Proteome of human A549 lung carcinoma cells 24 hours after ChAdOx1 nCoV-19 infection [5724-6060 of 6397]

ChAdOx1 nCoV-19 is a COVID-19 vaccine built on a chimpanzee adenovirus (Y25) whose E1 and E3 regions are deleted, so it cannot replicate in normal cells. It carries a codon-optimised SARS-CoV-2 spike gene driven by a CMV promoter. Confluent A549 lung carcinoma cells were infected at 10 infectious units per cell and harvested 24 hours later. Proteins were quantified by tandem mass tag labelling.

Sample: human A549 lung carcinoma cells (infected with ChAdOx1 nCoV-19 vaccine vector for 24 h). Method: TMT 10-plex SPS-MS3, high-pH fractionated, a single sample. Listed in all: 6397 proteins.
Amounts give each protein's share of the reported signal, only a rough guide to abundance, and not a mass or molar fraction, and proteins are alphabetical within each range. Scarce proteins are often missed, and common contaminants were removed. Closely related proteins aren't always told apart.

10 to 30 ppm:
• ADIPOR1, Adiponectin receptor protein 1
• AGA, N(4)-(beta-N-acetylglucosaminyl)-L-asparaginase
• ALG12, Dol-P-Man:Man(7)GlcNAc(2)-PP-Dol alpha-1,6-mannosyltransferase
• ALPK1, Alpha-protein kinase 1
• AMDHD2, N-acetylglucosamine-6-phosphate deacetylase
• BLOC1S3, Biogenesis of lysosome-related organelles complex 1 subunit 3
• C3orf33, Protein C3orf33
• CABLES1, CDK5 and ABL1 enzyme substrate 1
• CDC6, Cell division control protein 6 homolog
• CDKL5, Cyclin-dependent kinase-like 5
• CFAP418, Cilia- and flagella-associated protein 418
• CHGB, Secretogranin-1
• CMTR2, Cap-specific mRNA (nucleoside-2'-O-)-methyltransferase 2
• CTAGE1, cTAGE family member 2
• CTNNAL1, Alpha-catulin
• DCAF5, DDB1- and CUL4-associated factor 5
• EEF1AKMT2, EEF1A lysine methyltransferase 2
• ERRFI1, ERBB receptor feedback inhibitor 1
• GDPD1, Lysophospholipase D GDPD1
• HDDC3, Guanosine-3',5'-bis(diphosphate) 3'-pyrophosphohydrolase MESH1
• IFI35, Interferon-induced 35 kDa protein
• IGFBP2, Insulin-like growth factor-binding protein 2
• KLHL36, Kelch-like protein 36
• LURAP1L, Leucine rich adaptor protein 1-like
• MAFK, Transcription factor MafK
• MAPK7, Mitogen-activated protein kinase 7
• MIS18BP1, Mis18-binding protein 1
• NEXN, Nexilin
• NFIA, Nuclear factor 1 A-type
• NKAPD1, Uncharacterized protein NKAPD1
• POGLUT2, Protein O-glucosyltransferase 2
• POM121, Nuclear envelope pore membrane protein POM 121
• PRDM2, PR domain zinc finger protein 2
• RPAP1, RNA polymerase II-associated protein 1
• RUFY3, Protein RUFY3
• RXRA, Retinoic acid receptor RXR-alpha
• SZT2, KICSTOR complex protein SZT2
• TAF3, Transcription initiation factor TFIID subunit 3
• TAPT1, Transmembrane anterior posterior transformation protein 1 homolog
• TMCC1, Transmembrane and coiled-coil domains protein 1
• TMEM181, Transmembrane protein 181
• TMEM19, Transmembrane protein 19
• TMEM237, Transmembrane protein 237
• TNFRSF12A, Tumor necrosis factor receptor superfamily member 12A
• TTC14, Tetratricopeptide repeat protein 14
• XPA, DNA repair protein complementing XP-A cells
• ZFP36L2, mRNA decay activator protein ZFP36L2
• ZKSCAN1, Zinc finger protein with KRAB and SCAN domains 1

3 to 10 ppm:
• ABCC11, ATP-binding cassette sub-family C member 11
• ABL1, Tyrosine-protein kinase ABL1
• ADGRG2, Adhesion G-protein coupled receptor G2
• AKR1C4, Aldo-keto reductase family 1 member C4
• ALG14, UDP-N-acetylglucosamine transferase subunit ALG14
• ALKBH3, Alpha-ketoglutarate-dependent dioxygenase alkB homolog 3
• ALMS1, Centrosome-associated protein ALMS1
• ALS2, Alsin
• AMN1, Protein AMN1 homolog
• ANGEL1, Protein angel homolog 1
• ANGPTL4, Angiopoietin-related protein 4
• ANKRD10, Ankyrin repeat domain-containing protein 10
• ANTKMT, Adenine nucleotide translocase lysine N-methyltransferase
• ANTXR1, Anthrax toxin receptor 1
• APEX2, DNA-(apurinic or apyrimidinic site) endonuclease 2
• APOBEC3F, DNA dC->dU-editing enzyme APOBEC-3F
• ARL6, ADP-ribosylation factor-like protein 6
• ASXL2, Putative Polycomb group protein ASXL2
• ATP2A3, Sarcoplasmic/endoplasmic reticulum calcium ATPase 3
• ATP6V0C, V-type proton ATPase 16 kDa proteolipid subunit c
• ATRAID, All-trans retinoic acid-induced differentiation factor
• AZI2, 5-azacytidine-induced protein 2
• BAAT, Bile acid-CoA:amino acid N-acyltransferase
• BBS4, BBSome complex member BBS4
• BLOC1S4, Biogenesis of lysosome-related organelles complex 1 subunit 4
• BORCS7, BLOC-1-related complex subunit 7
• BRSK1, Serine/threonine-protein kinase BRSK1
• BTBD2, BTB/POZ domain-containing protein 2
• BTN2A1, Butyrophilin subfamily 2 member A1
• BUD13, BUD13 homolog
• C1orf53, Uncharacterized protein C1orf53
• C2orf76, UPF0538 protein C2orf76
• C3orf38, Uncharacterized protein C3orf38
• CCDC102A, Coiled-coil domain-containing protein 102A
• CCDC18, Coiled-coil domain-containing protein 18
• CCNC, Cyclin-C
• CCND1, G1/S-specific cyclin-D1
• CCNYL1, Cyclin-Y-like protein 1
• CD320, CD320 antigen
• CDCA7L, Cell division cycle-associated 7-like protein
• CDR2, Cerebellar degeneration-related protein 2
• CELSR1, Cadherin EGF LAG seven-pass G-type receptor 1
• CENPM, Centromere protein M
• CENPQ, Centromere protein Q
• CEP350, Centrosome-associated protein 350
• CEP76, Centrosomal protein of 76 kDa
• CGNL1, Cingulin-like protein 1
• CHST14, Carbohydrate sulfotransferase 14
• CLOCK, Circadian locomoter output cycles protein kaput
• COA5, Cytochrome c oxidase assembly factor 5
• COMMD2, COMM domain-containing protein 2
• COQ2, 4-hydroxybenzoate polyprenyltransferase, mitochondrial
• CORO2A, Coronin-2A
• COX6A1, Cytochrome c oxidase subunit 6A1, mitochondrial
• CTC1, CST complex subunit CTC1
• CTSH, Pro-cathepsin H
• CYBRD1, Plasma membrane ascorbate-dependent reductase CYBRD1
• DCUN1D4, DCN1-like protein 4
• DEGS1, Sphingolipid delta(4)-desaturase DES1
• DGKE, Diacylglycerol kinase epsilon
• DNM1, Dynamin-1
• DOCK6, Dedicator of cytokinesis protein 6
• DZIP3, E3 ubiquitin-protein ligase DZIP3
• E2F4, Transcription factor E2F4
• EDARADD, Ectodysplasin-A receptor-associated adapter protein
• EIF2AK1, Eukaryotic translation initiation factor 2-alpha kinase 1
• ELF2, ETS-related transcription factor Elf-2
• EPHA4, Ephrin type-A receptor 4
• EVA1C, Protein eva-1 homolog C
• F8A1, 40-kDa huntingtin-associated protein
• FAM111A, Serine protease FAM111A
• FAM133B, Protein FAM133B
• FAM76A, Protein FAM76A
• FBXO4, F-box only protein 4
• FDX1, Adrenodoxin, mitochondrial
• FERRY3, Ferry endosomal RAB5 effector complex subunit 3
• FHIT, Bis(5'-adenosyl)-triphosphatase
• FHL3, Four and a half LIM domains protein 3
• FLT3, Receptor-type tyrosine-protein kinase FLT3
• FLYWCH1, FLYWCH-type zinc finger-containing protein 1
• FPGS, Folylpolyglutamate synthase, mitochondrial
• FUCA1, Tissue alpha-L-fucosidase
• GBP2, Guanylate-binding protein 2
• GK, Glycerol kinase
• GLRX2, Glutaredoxin-2, mitochondrial
• GRM1, Metabotropic glutamate receptor 1
• GSKIP, GSK3B-interacting protein
• GTF3A, Transcription factor IIIA
• GTSE1, G2 and S phase-expressed protein 1
• H2BC26, Histone H2B type 3-B
• HEXIM2, Protein HEXIM2
• HLA-DMB, HLA class II histocompatibility antigen, DM beta chain
• HLCS, Biotin--protein ligase
• HMGCR, 3-hydroxy-3-methylglutaryl-coenzyme A reductase
• HNMT, Histamine N-methyltransferase
• HSPBAP1, HSPB1-associated protein 1
• IGSF8, Immunoglobulin superfamily member 8
• IL1R1, Interleukin-1 receptor type 1
• IQSEC2, IQ motif and SEC7 domain-containing protein 2
• IRF2, Interferon regulatory factor 2
• ITPK1, Inositol-tetrakisphosphate 1-kinase
• KANSL1, KAT8 regulatory NSL complex subunit 1
• KAT14, Cysteine-rich protein 2-binding protein
• KCTD12, BTB/POZ domain-containing protein KCTD12
• KCTD21, BTB/POZ domain-containing protein KCTD21
• KCTD9, BTB/POZ domain-containing protein KCTD9
• KLHL13, Kelch-like protein 13
• LARP1B, La-related protein 1B
• LPIN3, Phosphatidate phosphatase LPIN3
• LRIG3, Leucine-rich repeats and immunoglobulin-like domains protein 3
• LTBP4, Latent-transforming growth factor beta-binding protein 4
• LYRM1, LYR motif-containing protein 1
• LZTR1, Leucine-zipper-like transcriptional regulator 1
• LZTS2, Leucine zipper putative tumor suppressor 2
• MAP1LC3A, Microtubule-associated protein 1 light chain 3 alpha
• MAPT, Microtubule-associated protein tau
• MARK4, MAP/microtubule affinity-regulating kinase 4
• MAST3, Microtubule-associated serine/threonine-protein kinase 3
• MBNL2, Muscleblind-like protein 2
• MCM10, Protein MCM10 homolog
• MCRIP2, MAPK regulated corepressor interacting protein 2
• MCUR1, Mitochondrial calcium uniporter regulator 1
• MED30, Mediator of RNA polymerase II transcription subunit 30
• METTL18, Histidine protein methyltransferase 1 homolog
• MFSD3, Major facilitator superfamily domain-containing protein 3
• MFSD6, Major facilitator superfamily domain-containing protein 6
• MIEF1, Mitochondrial ribosome and complex I assembly factor AltMIEF1
• MRM2, rRNA methyltransferase 2, mitochondrial
• MRPS14, Small ribosomal subunit protein uS14m
• MRPS24, Small ribosomal subunit protein uS3m
• MSMO1, Methylsterol monooxygenase 1
• MT-CO1, Cytochrome c oxidase subunit 1
• MTFP1, Mitochondrial fission process protein 1
• MTIF3, Translation initiation factor IF-3, mitochondrial
• MYH11, Myosin-11
• MYH6, Myosin-6
• MYH8, Myosin-8
• MYO9A, Unconventional myosin-IXa
• NAGPA, N-acetylglucosamine-1-phosphodiester alpha-N-acetylglucosaminidase
• NAXD, ATP-dependent (S)-NAD(P)H-hydrate dehydratase
• NCALD, Neurocalcin-delta
• NCOA2, Nuclear receptor coactivator 2
• NDOR1, NADPH-dependent diflavin oxidoreductase 1
• NEIL2, Endonuclease 8-like 2
• NES, Nestin
• NEURL4, Neuralized-like protein 4
• NIPA2, Magnesium transporter NIPA2
• NOTCH1, Neurogenic locus notch homolog protein 1
• NTN4, Netrin-4
• NUDT11, Diphosphoinositol polyphosphate phosphohydrolase 3-beta
• NUDT12, NAD-capped RNA hydrolase NUDT12
• NUDT14, Uridine diphosphate glucose pyrophosphatase NUDT14
• NUS1, Dehydrodolichyl diphosphate synthase complex subunit NUS1
• OSBP2, Oxysterol-binding protein 2
• OSGIN2, Oxidative stress-induced growth inhibitor 2
• P2RX4, P2X purinoceptor 4
• P4HTM, Transmembrane prolyl 4-hydroxylase
• PAK3, Serine/threonine-protein kinase PAK 3
• PANX1, Pannexin-1
• PCLO, Protein piccolo
• PDK4, [Pyruvate dehydrogenase (acetyl-transferring)] kinase isozyme 4, mitochondrial
• PEAK1, Inactive tyrosine-protein kinase PEAK1
• PHC1, Polyhomeotic-like protein 1
• PHF12, PHD finger protein 12
• PHKA2, Phosphorylase b kinase regulatory subunit alpha, liver isoform
• PHLDB3, Pleckstrin homology-like domain family B member 3
• PIAS2, E3 SUMO-protein ligase PIAS2
• PICK1, PRKCA-binding protein
• PLA2G15, Lysosomal phospholipase A and acyltransferase
• PLEKHA3, Pleckstrin homology domain-containing family A member 3
• PMM1, Phosphomannomutase 1
• PNPLA8, Calcium-independent phospholipase A2-gamma
• POLL, DNA polymerase lambda
• POLR3G, DNA-directed RNA polymerase III subunit RPC7
• PON1, Serum paraoxonase/arylesterase 1
• POP4, Ribonuclease P protein subunit p29
• POU2F1, POU domain, class 2, transcription factor 1
• PPP1R35, Protein phosphatase 1 regulatory subunit 35
• PPP6R2, Serine/threonine-protein phosphatase 6 regulatory subunit 2
• PRICKLE3, Prickle planar cell polarity protein 3
• PRKAR1B, cAMP-dependent protein kinase type I-beta regulatory subunit
• PRKX, cAMP-dependent protein kinase catalytic subunit PRKX
• PTAR1, Protein prenyltransferase alpha subunit repeat-containing protein 1
• PYGM, Glycogen phosphorylase, muscle form
• RAB11B, Ras-related protein Rab-11B
• RABIF, Guanine nucleotide exchange factor MSS4
• RAD17, Cell cycle checkpoint protein RAD17
• RAD9A, Cell cycle checkpoint control protein RAD9A
• RALGAPA2, Ral GTPase-activating protein subunit alpha-2
• RBKS, Ribokinase
• RBM23, Probable RNA-binding protein 23
• RBMS1, RNA-binding motif, single-stranded-interacting protein 1
• RBMX2, RNA-binding motif protein, X-linked 2
• REEP6, Receptor expression-enhancing protein 6
• REXO1, RNA exonuclease 1 homolog
• RGPD4, RanBP2-like and GRIP domain-containing protein 4
• RGS17, Regulator of G-protein signaling 17
• RMI1, RecQ-mediated genome instability protein 1
• RNF126, E3 ubiquitin-protein ligase RNF126
• RNF13, E3 ubiquitin-protein ligase RNF13
• RNF216, E3 ubiquitin-protein ligase RNF216
• RPS6KB2, Ribosomal protein S6 kinase beta-2
• RTN1, Reticulon-1
• RTN2, Reticulon-2
• SAPCD2, Suppressor APC domain-containing protein 2
• SAR1B, Small COPII coat GTPase SAR1B
• SAT2, Thialysine N-epsilon-acetyltransferase
• SCAP, Sterol regulatory element-binding protein cleavage-activating protein
• SCLT1, Sodium channel and clathrin linker 1
• SCYL3, Protein-associating with the carboxyl-terminal domain of ezrin
• SEC11C, Signal peptidase complex catalytic subunit SEC11C
• SEC14L1, SEC14-like protein 1
• SENP7, Sentrin-specific protease 7
• SIPA1L1, Signal-induced proliferation-associated 1-like protein 1
• SIRT6, NAD-dependent protein deacylase sirtuin-6
• SIVA1, Apoptosis regulatory protein Siva
• SLC15A4, Solute carrier family 15 member 4
• SLC16A4, Monocarboxylate transporter 5
• SLC17A5, Sialin
• SLC25A35, Solute carrier family 25 member 35
• SLC26A2, Sulfate transporter
• SLC2A13, Proton myo-inositol cotransporter
• SLC31A1, High affinity copper uptake protein 1
• SLC36A4, Neutral amino acid uniporter 4
• SLC4A4, Electrogenic sodium bicarbonate cotransporter 1
• SLC6A11, Sodium- and chloride-dependent GABA transporter 3
• SLC9A6, Sodium/hydrogen exchanger 6
• SMAP2, Stromal membrane-associated protein 2
• SMARCD3, SWI/SNF-related matrix-associated actin-dependent regulator of chromatin subfamily D member 3
• SMCO4, Single-pass membrane and coiled-coil domain-containing protein 4
• SMDT1, Essential MCU regulator, mitochondrial
• SOCS6, Suppressor of cytokine signaling 6
• SP4, Transcription factor Sp4
• SRR, Serine racemase
• STX10, Syntaxin-10
• STX2, Syntaxin-2
• SYNGR3, Synaptogyrin-3
• SYTL4, Synaptotagmin-like protein 4
• TAB2, TGF-beta-activated kinase 1 and MAP3K7-binding protein 2
• TAF1C, TATA box-binding protein-associated factor RNA polymerase I subunit C
• TAF5, Transcription initiation factor TFIID subunit 5
• TAF8, Transcription initiation factor TFIID subunit 8
• TATDN3, Deoxyribonuclease TATDN3
• TBC1D8B, TBC1 domain family member 8B
• TBCEL, Tubulin-specific chaperone cofactor E-like protein
• TFAP4, Transcription factor AP-4
• TFDP1, Transcription factor Dp-1
• TGFBR1, TGF-beta receptor type-1
• THEM4, Acyl-coenzyme A thioesterase THEM4
• TLE4, Transducin-like enhancer protein 4
• TMEM259, Membralin
• TMEM50B, Transmembrane protein 50B
• TMOD2, Tropomodulin-2
• TMUB2, Transmembrane and ubiquitin-like domain-containing protein 2
• TNS4, Tensin-4
• TSC1, Hamartin
• TSC22D3, TSC22 domain family protein 3
• TTC39A, Tetratricopeptide repeat protein 39A
• TULP3, Tubby-related protein 3
• UAP1, UDP-N-acetylhexosamine pyrophosphorylase
• UBE2E2, Ubiquitin-conjugating enzyme E2 E2
• UBE3D, E3 ubiquitin-protein ligase E3D
• UBXN2B, UBX domain-containing protein 2B
• UQCC4, Ubiquinol-cytochrome c reductase complex assembly factor 4
• USP20, Ubiquitin carboxyl-terminal hydrolase 20
• USP54, Ubiquitin carboxyl-terminal hydrolase 54
• VASN, Vasorin
• VEZT, Vezatin
• VHL, von Hippel-Lindau disease tumor suppressor
• VPS29, Vacuolar protein sorting-associated protein 29
• VPS54, Vacuolar protein sorting-associated protein 54
• XYLT1, Xylosyltransferase 1
• YOD1, Ubiquitin thioesterase OTU1
• YPEL5, Protein yippee-like 5
• ZBTB9, Zinc finger and BTB domain-containing protein 9
• ZC3H12B, Probable ribonuclease ZC3H12B
• ZC3HAV1, Zinc finger CCCH-type antiviral protein 1
• ZKSCAN8, Zinc finger protein with KRAB and SCAN domains 8
• ZNF143, Zinc finger protein 143
• ZNF397, Zinc finger protein 397
• ZNF415, Zinc finger protein 415
• ZNF480, Zinc finger protein 480
• ZNF511, Zinc finger protein 511
• ZNF536, Zinc finger protein 536
• ZNF561, Zinc finger protein 561
• ZNF606, Zinc finger protein 606
• ZNF615, Zinc finger protein 615
• ZNF668, Zinc finger protein 668
• ZNRF2, E3 ubiquitin-protein ligase ZNRF2